Title: IRA1 (Inhibitory regulator protein IRA1), Saccharomyces cerevisiae

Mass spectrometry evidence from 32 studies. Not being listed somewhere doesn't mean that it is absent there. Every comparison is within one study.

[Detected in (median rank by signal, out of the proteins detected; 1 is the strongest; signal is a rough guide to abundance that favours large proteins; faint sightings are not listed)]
  cultured cells [no. 1700 of 3500 (26 studies, middle half 1500 to 2000)]

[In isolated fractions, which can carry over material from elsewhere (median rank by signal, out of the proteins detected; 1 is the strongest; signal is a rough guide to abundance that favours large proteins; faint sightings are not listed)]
  cultured cells, carbonate-washed membranes [no. 620 of 2900 (1 study)]
  cultured cells, chromatin [no. 850 of 4300 (2 studies, 740 to 960)]
  cultured cells, ER membranes, Rtn1 immunoisolation [no. 620 of 2300 (1 study)]
  cultured cells, crude membranes [no. 910 of 3500 (1 study)]

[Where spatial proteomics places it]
  cytosol [yeast cells]

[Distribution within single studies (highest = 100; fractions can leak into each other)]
  fractions of cultured cells: carbonate-washed membranes 100, ER membranes, Rtn1 immunoisolation 77, crude membranes 65, whole 38

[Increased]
  Saccharomyces cerevisiae chemostat cultures at dilution rate 0.2 per hour; nitrogen limitation (C/N 30) vs carbon limitation: 1.6× (n=2)
  Saccharomyces cerevisiae chemostat cultures at dilution rate 0.2 per hour; nitrogen limitation (C/N 50) vs carbon limitation: 1.6× (n=2)

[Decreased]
  Saccharomyces cerevisiae W303-derived yeast cells; atg13 deletion vs wild type, both under nitrogen starvation: 1.8× (n=3)
  Saccharomyces cerevisiae W303-derived yeast cells; atg13 pho81 double deletion vs wild type, both under nitrogen starvation: 1.9× (n=3)
  clarified lysate of Saccharomyces cerevisiae BY4742 cells from log-phase culture; desiccated and rehydrated soluble fraction vs total lysate: 1.8× (n=3)

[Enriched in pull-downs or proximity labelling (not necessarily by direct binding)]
  anti-HA pull-downs from Saccharomyces cerevisiae cell lysates; HA-PUB1 mutant N pull-down vs background control pull-down: 2.6× (n=5)

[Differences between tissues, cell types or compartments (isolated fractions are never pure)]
  Saccharomyces cerevisiae cells expressing Elo3 bait grown in SCD complete medium; Elo3-isolated ER membranes vs whole cell lysate: 3.3× higher (n=3)
  Saccharomyces cerevisiae cells expressing Rtn1 bait grown in SCD complete medium; Rtn1-isolated ER membranes vs whole cell lysate: 3.4× higher (n=3)

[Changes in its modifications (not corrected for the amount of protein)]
  S331 phosphorylation (P18963): Saccharomyces cerevisiae wild-type cells grown in synthetic dextrose complete medium; nitrogen starvation vs exponential growth, wild type: 1.7× lower (n=6)
  S395 phosphorylation (P18963): Saccharomyces cerevisiae wild-type cells grown in synthetic dextrose complete medium; nitrogen starvation vs exponential growth, wild type: 6.1× lower (n=6)
  S497 phosphorylation (P18963): Saccharomyces cerevisiae cells grown in synthetic dextrose complete medium; rapamycin for 1 h vs untreated, in npr1 deletion cells: 1.6× lower (n=3)
  S497 phosphorylation (P18963): Saccharomyces cerevisiae wild-type cells grown in synthetic dextrose complete medium; nitrogen starvation vs exponential growth, wild type: 4× lower (n=6)
  S916 phosphorylation (P18963): Saccharomyces cerevisiae wild-type cells grown in synthetic dextrose complete medium; nitrogen starvation vs exponential growth, wild type: 1.9× lower (n=6)
  S956 phosphorylation (P18963): Saccharomyces cerevisiae wild-type cells grown in synthetic dextrose complete medium; nitrogen starvation vs exponential growth, wild type: 2.4× higher (n=6)